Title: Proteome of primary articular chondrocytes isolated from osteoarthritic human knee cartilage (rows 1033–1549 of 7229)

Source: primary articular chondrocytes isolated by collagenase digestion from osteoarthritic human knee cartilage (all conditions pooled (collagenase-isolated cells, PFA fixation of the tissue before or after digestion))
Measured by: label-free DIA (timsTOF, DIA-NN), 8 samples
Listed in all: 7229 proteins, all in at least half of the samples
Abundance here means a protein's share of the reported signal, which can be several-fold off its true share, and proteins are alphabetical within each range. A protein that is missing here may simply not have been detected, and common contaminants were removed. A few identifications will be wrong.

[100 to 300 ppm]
AARS1 [P49588]
ABCE1 [P61221]
ACAA2 [P42765]
ACBD3 [Q9H3P7]
ACIN1 [Q9UKV3]
ACP1 [P24666]
ACSL3 [O95573]
ACTB [P60709]
ACTR1B [P42025]
ADGRG2 [Q8IZP9]
ADO [Q96SZ5]
ADPRS [Q9NX46]
ADSL [P30566]
AGA [P20933]
AGO2 [Q9UKV8]
AGR2 [O95994]
AHCYL1 [O43865]
AIMP1 [Q12904]
AIP [O00170]
AK3 [Q9UIJ7]
ALAD [P13716]
ALDH3A2 [P51648]
ALYREF [Q86V81]
ANP32B [Q92688]
AP1B1 [Q10567]
AP1M1 [Q9BXS5]
AP1S1 [P61966]
AP3B1 [O00203]
AP3M1 [Q9Y2T2]
AP3S1 [Q92572]
APOD [P05090]
APPL1 [Q9UKG1]
ARFIP1 [P53367]
ARHGDIB [P52566]
ARHGEF1 [Q92888]
ARL1 [P40616]
ARL8A [Q96BM9]
ARL8B [Q9NVJ2]
ARPC1A [Q92747]
ARPC5L [Q9BPX5]
ARSA [P15289]
ASAH1 [Q13510]
ATP5F1D [P30049]
ATP5ME [P56385]
ATP5MK [Q96IX5]
ATP6V1B2 [P21281]
BANF1 [O75531]
BCAP31 [P51572]
BET1L [Q9NYM9]
BPNT1 [O95861]
BSG [P35613]
BTF3 [P20290]
BUB3 [O43684]
C11orf96 [Q7Z7L8]
C1QBP [Q07021]
CALD1 [Q05682]
CAPN1 [P07384]
CAPRIN1 [Q14444]
CARS1 [P49589]
CBX3 [Q13185]
CBX5 [P45973]
CCAR2 [Q8N163]
CCDC47 [Q96A33]
CCDC6 [Q16204]
CD59 [P13987]
CD9 [P21926]
CDA [P32320]
CDO1 [Q16878]
CENPV [Q7Z7K6]
CFH [P08603]
CHD4 [Q14839]
CHID1 [Q9BWS9]
CHMP4B [Q9H444]
CHST3 [Q7LGC8]
CHST6 [Q9GZX3]
CISD2 [Q8N5K1]
CMBL [Q96DG6]
CNBP [P62633]
CNRIP1 [Q96F85]
COASY [Q13057]
COBLL1 [Q53SF7]
COG2 [Q14746]
COL11A2 [P13942]
COPS2 [P61201]
COPS3 [Q9UNS2]
COPS4 [Q9BT78]
COPS5 [Q92905]
COPS6 [Q7L5N1]
COPS8 [Q99627]
COX4I1 [P13073]
CPPED1 [Q9BRF8]
CREG1 [O75629]
CRTAC1 [Q9NQ79]
CSK [P41240]
CSNK2A1 [P68400]
CSNK2B [P67870]
CTBP1 [Q13363]
CYBRD1 [Q53TN4]
CYFIP1 [Q7L576]
CYTL1 [Q9NRR1]
DAZAP1 [Q96EP5]
DCTN1 [Q14203]
DCXR [Q7Z4W1]
DDAH2 [O95865]
DDB1 [Q16531]
DDRGK1 [Q96HY6]
DDX21 [Q9NR30]
DDX3Y [O15523]
DECR1 [Q16698]
DEFA1/DEFA3 [P59665]
DEGS1 [O15121]
DEK [P35659]
DHRS7 [Q9Y394]
DLG1 [Q12959]
DNAJA1 [P31689]
DNAJB1 [P25685]
DNAJB11 [Q9UBS4]
DNAJC11 [Q9NVH1]
DNM1 [Q05193]
DNM3 [Q9UQ16]
DNPH1 [O43598]
DPP7 [Q9UHL4]
DPY19L1 [Q2PZI1]
DPYD [Q12882]
DST [Q03001]
DTD1 [Q8TEA8]
DYNLL1 [P63167]
ECHS1 [P30084]
EEA1 [Q15075]
EFTUD2 [Q15029]
EHD3 [Q9NZN3]
EHD4 [Q9H223]
EIF1AX [P47813]
EIF2S2 [P20042]
EIF3B [P55884]
EIF3H [O15372]
EIF3J [O75822]
EIF3K [Q9UBQ5]
EIF4B [P23588]
EIF4E [P06730]
ELOC [Q15369]
ENAH [Q8N8S7]
ENPP1 [P22413]
ENSA [O43768]
EPHX2 [P34913]
EPS8L2 [Q9H6S3]
ERCC5 [P28715]
ESYT1 [Q9BSJ8]
ETFA [P13804]
EZR [P15311]
FAM114A2 [Q9NRY5]
FARP1 [Q9Y4F1]
FARSA [Q9Y285]
FASN [P49327]
FBN2 [P35556]
FDPS [P14324]
FECH [P22830]
FGF1 [P05230]
FIS1 [Q9Y3D6]
FKBP11 [Q9NYL4]
FKBP4 [Q02790]
FLII [Q13045]
FLOT1 [O75955]
FN3KRP [Q9HA64]
FTO [Q9C0B1]
FUCA1 [P04066]
G3BP2 [Q9UN86]
GALK1 [P51570]
GART [P22102]
GBF1 [Q92538]
GBP2 [P32456]
GCN1 [Q92616]
GET3 [O43681]
GFUS [Q13630]
GMFB [P60983]
GMPR2 [Q9P2T1]
GNA11 [P29992]
GNB2 [P62879]
GNG12 [Q9UBI6]
GNPDA2 [Q8TDQ7]
GOLGA2 [Q08379]
GOLGA3 [Q08378]
GOLIM4 [O00461]
GOLT1B [Q9Y3E0]
GPHN [Q9NQX3]
GPT2 [Q8TD30]
GPX8 [Q8TED1]
GSR [P00390]
GSS [P48637]
GSTK1 [Q9Y2Q3]
GSTZ1 [O43708]
GULP1 [Q9UBP9]
H1-5 [P16401]
H6PD [O95479]
HACD3 [Q9P035]
HARS1 [P12081]
HDAC2 [Q92769]
HDDC2 [Q7Z4H3]
HDDC3 [Q8N4P3]
HDGFL3 [Q9Y3E1]
HEBP1 [Q9NRV9]
HEBP2 [Q9Y5Z4]
HGS [O14964]
HIBADH [P31937]
HINT2 [Q9BX68]
HLA-A [P04439]
HMGB2 [P26583]
HNRNPLL [Q8WVV9]
HUWE1 [Q7Z6Z7]
IARS1 [P41252]
IFITM1 [P13164]
IGF2R [P11717]
IMMT [Q16891]
IPO9 [Q96P70]
ISYNA1 [Q9NPH2]
ITGAV [P06756]
ITPR2 [Q14571]
KANK2 [Q63ZY3]
KCTD12 [Q96CX2]
KDELR3 [O43731]
KDM3B [Q7LBC6]
KIF5B [P33176]
KRAS [P01116]
KRT18 [P05783]
KTN1 [Q86UP2]
LACTB2 [Q53H82]
LARS1 [Q9P2J5]
LEMD2 [Q8NC56]
LHPP [Q9H008]
LIN7C [Q9NUP9]
LNPEP [Q9UIQ6]
LNPK [Q9C0E8]
LPP [Q93052]
LRRC47 [Q8N1G4]
LRRFIP1 [Q32MZ4]
LSM4 [Q9Y4Z0]
LSM6 [P62312]
LUC7L2 [Q9Y383]
LYPLA1 [O75608]
LYPLA2 [O95372]
LZTFL1 [Q9NQ48]
M6PR [P20645]
MAP2K1 [Q02750]
MAPK14 [Q16539]
MAPK3 [P27361]
MAT2B [Q9NZL9]
MBNL1 [Q9NR56]
MCTS1 [Q9ULC4]
MDP1 [Q86V88]
MESD [Q14696]
METAP2 [P50579]
MGST3 [O14880]
MMP3 [P08254]
MRPL15 [Q9P015]
MT-CO2 [P00403]
MYG1 [Q9HB07]
MYH10 [P35580]
MYL6B [P14649]
MYOF [Q9NZM1]
NAE1 [Q13564]
NAGA [P17050]
NAPG [Q99747]
NAXD [Q8IW45]
NCKAP1 [Q9Y2A7]
NCLN [Q969V3]
NDUFA13 [Q9P0J0]
NDUFB10 [O96000]
NFATC1 [O95644]
NFKB1 [P19838]
NHERF1 [O14745]
NIPSNAP1 [Q9BPW8]
NIPSNAP3A [Q9UFN0]
NIT1 [Q86X76]
NIT2 [Q9NQR4]
NOMO2 [Q5JPE7]
NOP58 [Q9Y2X3]
NPC2 [P61916]
NPLOC4 [Q8TAT6]
NRBP1 [Q9UHY1]
NSUN2 [Q08J23]
NT5C [Q8TCD5]
NUDC [Q9Y266]
NUDT21 [O43809]
NUDT5 [Q9UKK9]
NUMA1 [Q14980]
NUP93 [Q8N1F7]
OGN [P20774]
OLA1 [Q9NTK5]
PABPN1 [Q86U42]
PARP1 [P09874]
PARVA [Q9NVD7]
PC [P11498]
PCNA [P12004]
PCYT1A [P49585]
PDAP1 [Q13442]
PDCD5 [O14737]
PDHB [P11177]
PDLIM7 [Q9NR12]
PEF1 [Q9UBV8]
PFN2 [P35080]
PHF5A [Q7RTV0]
PHPT1 [Q9NRX4]
PHYHD1 [Q5SRE7]
PIP4K2A [P48426]
PITPNA [Q00169]
PITPNB [P48739]
PLD3 [Q8IV08]
PLOD1 [Q02809]
PLPBP [O94903]
PLSCR1 [O15162]
PML [P29590]
PNPO [Q9NVS9]
POFUT1 [Q9H488]
POFUT2 [Q9Y2G5]
POGLUT1 [Q8NBL1]
POLR2C [P19387]
PPA2 [Q9H2U2]
PPM1F [P49593]
PPP1CB [P62140]
PPP1R7 [Q15435]
PRCP [P42785]
PREB [Q9HCU5]
PREP [P48147]
PRKAA1 [Q13131]
PRKACB [P22694]
PRKAR2A [P13861]
PRKCD [Q05655]
PRMT5 [O14744]
PRPF19 [Q9UMS4]
PRPF8 [Q6P2Q9]
PRPS2 [P11908]
PRRX1 [P54821]
PSIP1 [O75475]
PSMB7 [Q99436]
PSMD10 [O75832]
PSMD8 [P48556]
PSMF1 [Q92530]
PSPC1 [Q8WXF1]
PTBP2 [Q9UKA9]
PTER [Q96BW5]
PTGR1 [Q14914]
PTGR2 [Q8N8N7]
PTMS [P20962]
PUF60 [Q9UHX1]
PYCARD [Q9ULZ3]
PYCR3 [Q53H96]
QARS1 [P47897]
RAB13 [P51153]
RAB18 [Q9NP72]
RAB21 [Q9UL25]
RAB27A [P51159]
RAB8A [P61006]
RAD23A [P54725]
RAD50 [Q92878]
RAE1 [P78406]
RALA [P11233]
RALY [Q9UKM9]
RANBP1 [P43487]
RANBP2 [P49792]
RBBP9 [O75884]
RBKS [Q9H477]
RBM14 [Q96PK6]
RBM28 [Q9NW13]
RBM39 [Q14498]
RBX1 [P62877]
RCC1 [P18754]
RCN2 [Q14257]
RGN [Q15493]
RNASE4 [P34096]
RNPS1 [Q15287]
RPA1 [P27694]
RPA2 [P15927]
RPE [Q96AT9]
RPRD1B [Q9NQG5]
RPS26 [P62854]
RPS27L [Q71UM5]
RSL1D1 [O76021]
RTCA [O00442]
RTN3 [O95197]
RUVBL2 [Q9Y230]
SACM1L [Q9NTJ5]
SAE1 [Q9UBE0]
SAP18 [O00422]
SAR1B [Q9Y6B6]
SART3 [Q15020]
SAV1 [Q9H4B6]
SCAMP1 [O15126]
SCAMP3 [O14828]
SCARB2 [Q14108]
SCCPDH [Q8NBX0]
SCFD1 [Q8WVM8]
SCRN2 [Q96FV2]
SDCBP [O00560]
SDHA [P31040]
SDHB [P21912]
SEC23IP [Q9Y6Y8]
SEC24C [P53992]
SEL1L [Q9UBV2]
SEPTIN10 [Q9P0V9]
SEPTIN11 [Q9NVA2]
SEPTIN5 [Q99719]
SEPTIN6 [Q14141]
SERPINA3 [P01011]
SERPINE2 [P07093]
SETD7 [Q8WTS6]
SF3A1 [Q15459]
SF3A3 [Q12874]
SF3B1 [O75533]
SF3B2 [Q13435]
SF3B3 [Q15393]
SFXN1 [Q9H9B4]
SFXN3 [Q9BWM7]
SGSH [P51688]
SH2B1 [Q9NRF2]
SH3GL1 [Q99961]
SH3GLB1 [Q9Y371]
SHMT2 [P34897]
SKIC8 [Q9GZS3]
SLC14A1 [Q13336]
SLC1A5 [Q15758]
SLC25A12 [O75746]
SLC29A1 [Q99808]
SLC2A1 [P11166]
SLC39A14 [Q15043]
SLC44A1 [Q8WWI5]
SLPI [P03973]
SMAP [O00193]
SMC3 [Q9UQE7]
SNRNP200 [O75643]
SNRNP70 [P08621]
SNRPA [P09012]
SNRPA1 [P09661]
SNRPB2 [P08579]
SNX1 [Q13596]
SNX2 [O60749]
SNX9 [Q9Y5X1]
SPARC [P09486]
SPCS3 [P61009]
SPTAN1 [Q13813]
SPTBN1 [Q01082]
SQSTM1 [Q13501]
SRP68 [Q9UHB9]
SRPRA [P08240]
SRPRB [Q9Y5M8]
SRRT [Q9BXP5]
SRSF10 [O75494]
SRSF11 [Q05519]
STARD10 [Q9Y365]
STAT3 [P40763]
STEAP3 [Q658P3]
STOML2 [Q9UJZ1]
STX7 [O15400]
STXBP3 [O00186]
SUB1 [P53999]
SUCLG2 [Q96I99]
SYNM [O15061]
TAF15 [Q92804]
TARDBP [Q13148]
TARS1 [P26639]
TBC1D24 [Q9ULP9]
TBCB [Q99426]
TCEA1 [P23193]
TES [Q9UGI8]
THBS1 [P07996]
THRAP3 [Q9Y2W1]
TIMP3 [P35625]
TIPRL [O75663]
TLN2 [Q9Y4G6]
TM9SF2 [Q99805]
TMCO1 [Q9UM00]
TMEM14C [Q9P0S9]
TMEM165 [Q9HC07]
TMEM33 [P57088]
TMOD3 [Q9NYL9]
TMPO [P42166]
TNKS1BP1 [Q9C0C2]
TNPO1 [Q92973]
TNPO2 [O14787]
TNS2 [Q63HR2]
TOR1AIP1 [Q5JTV8]
TPBG [Q13641]
TRAPPC10 [P48553]
TRIM47 [Q96LD4]
TWF2 [Q6IBS0]
UBAP2L [Q14157]
UBE2D3 [P61077]
UBE2L3 [P68036]
UBE2M [P61081]
UBE4B [O95155]
UBQLN1 [Q9UMX0]
UCHL5 [Q9Y5K5]
UFC1 [Q9Y3C8]
UFD1 [Q92890]
UPF1 [Q92900]
UQCC1 [Q9NVA1]
UQCRC1 [P31930]
UQCRC2 [P22695]
USP7 [Q93009]
USP9X [Q93008]
VAMP2 [P63027]
VANGL1 [Q8TAA9]
VARS1 [P26640]
VASP [P50552]
VBP1 [P61758]
VPS13D [Q5THJ4]
VPS28 [Q9UK41]
VPS4B [O75351]
VTI1A [Q96AJ9]
WASF2 [Q9Y6W5]
WASHC5 [Q12768]
WDR77 [Q9BQA1]
YBX3 [P16989]
YIF1A [O95070]
YIPF5 [Q969M3]
YKT6 [O15498]
ZFPL1 [O95159]
ZNF207 [O43670]